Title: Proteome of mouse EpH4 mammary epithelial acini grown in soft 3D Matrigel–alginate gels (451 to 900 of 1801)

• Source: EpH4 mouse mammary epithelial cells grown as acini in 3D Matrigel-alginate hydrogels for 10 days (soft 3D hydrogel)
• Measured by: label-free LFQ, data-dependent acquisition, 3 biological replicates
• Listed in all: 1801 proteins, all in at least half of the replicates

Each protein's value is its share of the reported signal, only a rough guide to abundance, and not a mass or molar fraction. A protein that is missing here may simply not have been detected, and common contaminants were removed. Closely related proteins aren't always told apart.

Hsd17b12: 300 ppm; Arpc2: 300 ppm; Col4a1: 290 ppm; Itga3: 290 ppm; Pfkp: 290 ppm; Chchd3: 290 ppm; Psmb6: 290 ppm; Ptgs1: 290 ppm; Sf3b1: 290 ppm; Pttg1ip: 290 ppm; Ilf3: 290 ppm; Mtap: 290 ppm; Rab10: 290 ppm; Loxl4: 280 ppm; Trnt1: 280 ppm; P4ha1: 280 ppm; Ndufa4: 280 ppm; Tjp2: 280 ppm; Gsto1: 280 ppm.
Gusb: 280 ppm; Arpc1b: 280 ppm; Ctnnb1: 280 ppm; Snrpn/Snrpb: 280 ppm; Psma6: 280 ppm; Ndufs2: 280 ppm; Snu13: 280 ppm; Ssbp1: 280 ppm; Rps12: 280 ppm; Erp44: 280 ppm; Psmb4: 270 ppm; Scp2: 270 ppm; Npc2: 270 ppm; Psmc4: 270 ppm; Gns: 270 ppm; Acadsb: 270 ppm; Mfge8: 270 ppm; Dlat: 270 ppm; Actr3: 270 ppm.
Hk2: 270 ppm; Xpo1: 270 ppm; Sarnp: 270 ppm; Psmd1: 270 ppm; Psmd3: 260 ppm; Smc3: 260 ppm; Ruvbl2: 260 ppm; Mapre1: 260 ppm; Psmd11: 260 ppm; Vamp8: 260 ppm; Gdi2: 260 ppm; Hnrnpa0: 260 ppm; Ndrg1: 260 ppm; Cox5b: 260 ppm; Nudt21: 260 ppm; Acly: 260 ppm; Zc2hc1a: 260 ppm; Coro1b: 250 ppm; Got1: 250 ppm.
Rps10: 250 ppm; Psat1: 250 ppm; Rpl36: 250 ppm; Sec61b: 250 ppm; Mthfd1: 250 ppm; Septin2: 250 ppm; Dars1: 250 ppm; Rab5c: 250 ppm; Rps28: 250 ppm; Mccc1: 250 ppm; Lasp1: 250 ppm; Samhd1: 250 ppm; Ctps1: 240 ppm; Uqcrfs1: 240 ppm; Oat: 240 ppm; Ywhah: 240 ppm; Gcn1: 240 ppm; Cse1l: 240 ppm; Fkbp4: 240 ppm.
Mogs: 240 ppm; Aimp1: 240 ppm; Ctsa: 240 ppm; Psmb5: 240 ppm; Mta2: 240 ppm; Lrp1: 240 ppm; Sacm1l: 240 ppm; Tfrc: 240 ppm; Rpl36a: 230 ppm; Atp5mf: 230 ppm; Vps35: 230 ppm; Eif3b: 230 ppm; C3: 230 ppm; Gsta4: 230 ppm; Sumo2: 230 ppm; Ctnnd1: 230 ppm; Plod2: 230 ppm; Tpm3: 230 ppm; Gstm2: 230 ppm.
Pcbp2: 230 ppm; S100a10: 230 ppm; Pmpca: 230 ppm; Psma4: 230 ppm; Ewsr1: 230 ppm; Galk1: 230 ppm; Tpt1: 220 ppm; Nup155: 220 ppm; Ube2n: 220 ppm; Cops7a: 220 ppm; Ak2: 220 ppm; Idh3g: 220 ppm; Eef1d: 220 ppm; Nampt: 220 ppm; Ak4: 220 ppm; Top1: 220 ppm; Ilf2: 220 ppm; Tm9sf4: 220 ppm; Septin11: 220 ppm.
Rab2a/Rab2b: 220 ppm; Eif3c: 220 ppm; Rps29: 220 ppm; Cd9: 220 ppm; Khdrbs1: 220 ppm; Vcl: 220 ppm; Hmgn2: 220 ppm; Copb1: 210 ppm; Purb: 210 ppm; Hdlbp: 210 ppm; Bsg: 210 ppm; Pgrmc1: 210 ppm; Acaa1a/Acaa1b: 210 ppm; Ruvbl1: 210 ppm; Rnpep: 210 ppm; Spr: 210 ppm; Lamp2: 210 ppm; Psme1: 210 ppm; Fkbp3: 210 ppm.
Nucb1: 210 ppm; Bst1: 210 ppm; Vat1: 210 ppm; Itgb1: 210 ppm; Qars1: 210 ppm; Rsl1d1: 210 ppm; Lsm6: 210 ppm; Asph: 210 ppm; Pcna: 200 ppm; Trap1: 200 ppm; Arcn1: 200 ppm; Otub1: 200 ppm; Lman2: 200 ppm; Mccc2: 200 ppm; Capza2: 200 ppm; Smarca5: 200 ppm; Gtf2i: 200 ppm; Chtop: 200 ppm; Hibadh: 200 ppm.
Cand1: 200 ppm; Erh: 200 ppm; Ndufv1: 200 ppm; Psmc6: 200 ppm; Gls: 200 ppm; Sf1: 200 ppm; Ppl: 200 ppm; Fus: 190 ppm; Srsf2: 190 ppm; Niban2: 190 ppm; Slc12a2: 190 ppm; Lamb2: 190 ppm; Ybx1: 190 ppm; Ndufa6: 190 ppm; Chchd2: 190 ppm; Ddx21: 190 ppm; Ndufa8: 190 ppm; Kars1: 190 ppm; Psma5: 190 ppm.
Pafah1b3: 190 ppm; Iars1: 190 ppm; Rab18: 190 ppm; Nup93: 190 ppm; Cdh1: 190 ppm; Rbbp4: 190 ppm; Pck2: 190 ppm; Pcca: 190 ppm; Lman1: 190 ppm; Ide: 190 ppm; Rpl24: 190 ppm, seen in 2 of 3; Plin3: 190 ppm; Acot13: 190 ppm; Dnajb11: 180 ppm; Ndufa12: 180 ppm; Chmp4b: 180 ppm; Ranbp2: 180 ppm; Man2b1: 180 ppm; Dkc1: 180 ppm.
Lrrc59: 180 ppm; Srsf5: 180 ppm; Ap2b1: 180 ppm; Nolc1: 180 ppm; Aldh6a1: 180 ppm; Paics: 180 ppm; Esd: 180 ppm; Psma2: 180 ppm; Smc1a: 180 ppm; Snrpg: 180 ppm; Adh5: 180 ppm; Rps24: 180 ppm; Uqcrq: 170 ppm; Rpl38: 170 ppm; Atp5mg: 170 ppm; Ly6d: 170 ppm; Eif3e: 170 ppm; Etfdh: 170 ppm; Txndc5: 170 ppm.
Eif4h: 170 ppm; G3bp1: 170 ppm; C1qbp: 170 ppm; Dek: 170 ppm; Slc25a1: 170 ppm; Timm44: 170 ppm; Aqp1: 170 ppm; Lap3: 170 ppm; Nsfl1c: 170 ppm; Psmb1: 170 ppm; P4ha2: 170 ppm; Xdh: 160 ppm; Naca: 160 ppm; Upf1: 160 ppm; Hexb: 160 ppm; Atp6v1h: 160 ppm; Mtdh: 160 ppm; Flna: 160 ppm; Ppt1: 160 ppm.
Copb2: 160 ppm; Pa2g4: 160 ppm; Tra2b: 160 ppm; Letm1: 160 ppm; Ncam1: 160 ppm; Atp5me: 160 ppm; Eif3l: 160 ppm; Rars1: 160 ppm; Ndufa13: 160 ppm; Cnpy2: 160 ppm; Cycs/Cyct: 160 ppm; Psmd6: 160 ppm; Dctn1: 150 ppm; Map2k1: 150 ppm; Opa1: 150 ppm; Psmd5: 150 ppm; Ermp1: 150 ppm; Tomm70: 150 ppm; Tpd52: 150 ppm.
Dnm2/Dnm1: 150 ppm; Sgpl1: 150 ppm; Mtch2: 150 ppm; Ktn1: 150 ppm; Plcg2: 150 ppm; Rpl22: 150 ppm; Stat5a: 150 ppm; Psmd13: 150 ppm; Galk2: 150 ppm; Uqcrb: 150 ppm; Sars1: 150 ppm; Lmnb2: 150 ppm; Syncrip: 150 ppm; Tpm4: 150 ppm; Psmd12: 150 ppm; Dnajc5: 150 ppm; Rbm8a: 150 ppm; Eif3i: 150 ppm; Baiap2: 150 ppm.
Septin7: 150 ppm; Septin9: 150 ppm; Tm9sf3: 150 ppm; Bphl: 150 ppm; Samm50: 150 ppm; Sec31a: 140 ppm; Psmd7: 140 ppm; Plod1: 140 ppm; Snrpa1: 140 ppm; Acin1: 140 ppm; Eif2s1: 140 ppm; Aldh7a1: 140 ppm; Bub3: 140 ppm; Cenpv: 140 ppm; Rtcb: 140 ppm; Psme2: 140 ppm; Ftl1: 140 ppm; Idh1: 140 ppm; Plrg1: 140 ppm.
FRRS1: 140 ppm; Pgrmc2: 140 ppm; Dlst: 140 ppm; Snrpf: 140 ppm; Pdcd4: 140 ppm; Fubp3: 140 ppm; Pabpc4: 140 ppm; Ssr4: 140 ppm; Sdhc: 140 ppm; Naxe: 140 ppm; Hnrnpr: 140 ppm; Nt5e: 140 ppm; Polr2b: 140 ppm; Naga: 140 ppm; Psmc5: 140 ppm; Marcks: 140 ppm; Eif3h: 140 ppm; Snx2: 140 ppm; M6pr: 140 ppm.
Mmut: 140 ppm; Psmd8: 140 ppm; Cyc1: 140 ppm; Atp5if1: 130 ppm; Nipsnap1: 130 ppm; Ybx3: 130 ppm; Tomm40: 130 ppm; Rbm3: 130 ppm; Cav1: 130 ppm; Dctn2: 130 ppm; Rbbp7: 130 ppm; Mgst1: 130 ppm; Cavin1: 130 ppm; Myh10: 130 ppm; Ppa2: 130 ppm; Pccb: 130 ppm; Txndc12: 130 ppm; Farsa: 130 ppm; Clint1: 130 ppm.
Pfas: 130 ppm; Aars1: 130 ppm; Apmap: 130 ppm; Txnl1: 130 ppm; Eppk1: 130 ppm; Gaa: 130 ppm; Acsl5: 130 ppm; Erlin2: 130 ppm; Atp6v1e1: 130 ppm; Pnn: 130 ppm; Arpc4: 130 ppm; Grhpr: 130 ppm; Api5: 130 ppm; Rab6a/Rab6b: 130 ppm; Dstn: 130 ppm; Nup210: 130 ppm; Atp5mk: 130 ppm; Nop2: 120 ppm; Cdkn1b: 120 ppm.
Glo1: 120 ppm; Eif3f: 120 ppm; Tra2a: 120 ppm; Cyb5b: 120 ppm; Cops4: 120 ppm; Nudc: 120 ppm; Ddx6: 120 ppm; Sri: 120 ppm; Plgrkt: 120 ppm; Farsb: 120 ppm; Clpp: 120 ppm; Cisd1: 120 ppm; Aldh3b1: 120 ppm; Atad3a: 120 ppm; Nipsnap2: 120 ppm; Lta4h: 120 ppm; Stoml2: 120 ppm; Syne2: 120 ppm; Rbm39: 120 ppm.
Dpm1: 120 ppm; Apex1: 120 ppm; Hcfc1: 120 ppm; Psmd14: 120 ppm; Snrnp40: 120 ppm; Dnpep: 120 ppm; Tmed7: 120 ppm; Capzb: 110 ppm; Alad: 110 ppm; Ddx46: 110 ppm; Plscr3: 110 ppm; Caprin1: 110 ppm; Bclaf1: 110 ppm; Hnrnpul1: 110 ppm; Myef2: 110 ppm; Eif4g1: 110 ppm; Gatd3: 110 ppm; Pdlim5: 110 ppm; Ppp1ca: 110 ppm.
Atp1b3: 110 ppm; Pgam5: 110 ppm; Arl8b: 110 ppm; Pafah1b1: 110 ppm; Eif3d: 110 ppm; Uso1: 110 ppm; Psmb2: 110 ppm; Prpf6: 110 ppm; Selenbp1/Selenbp2: 110 ppm; Tmed4: 110 ppm; Pgls: 110 ppm; Ap2m1: 110 ppm; Pdxk: 110 ppm; Nsf: 110 ppm; Manf: 110 ppm; Ppp3ca: 110 ppm; Cox6b1: 110 ppm; Macrod1: 110 ppm; Pxdn: 110 ppm.
S100a11: 110 ppm; Psmc1: 110 ppm; Slirp: 110 ppm; Gdpd1: 110 ppm; Rraga/Rragb: 110 ppm; Gnas: 110 ppm; Atp6v1b2: 110 ppm; Fubp1: 110 ppm; Gmps: 110 ppm; Ppil1: 110 ppm; Actr2: 110 ppm; Anxa7: 110 ppm; Stt3a: 110 ppm; Ckap4: 110 ppm; Nomo1: 110 ppm; Mydgf: 100 ppm; Rps27: 100 ppm; Dbnl: 100 ppm; Eif6: 100 ppm.
Rangap1: 100 ppm; Cdc5l: 100 ppm; Akr7a2: 100 ppm; Sun2: 100 ppm; Spcs2: 100 ppm; Rad23b: 100 ppm; Atp6v0d1: 100 ppm; Aldh9a1: 100 ppm; Rpia: 100 ppm; Srrt: 100 ppm; Slc4a4: 100 ppm; Tmx3: 100 ppm; Cpne3: 100 ppm; Sec62: 100 ppm; Gsr: 100 ppm; Eif4a2: 100 ppm; Anxa11: 100 ppm; Ubtf: 100 ppm; Ap3b1: 99 ppm.
Scarb2: 99 ppm; Fau: 99 ppm; Psmb7: 99 ppm; Arsb: 99 ppm; Ndufs3: 98 ppm; Ndufs7: 98 ppm; Hdac1: 98 ppm; Ahcyl2: 98 ppm; Fam3c: 97 ppm; Hexa: 97 ppm; Hmga1: 97 ppm; Ctbp1: 97 ppm; Arpc5: 97 ppm.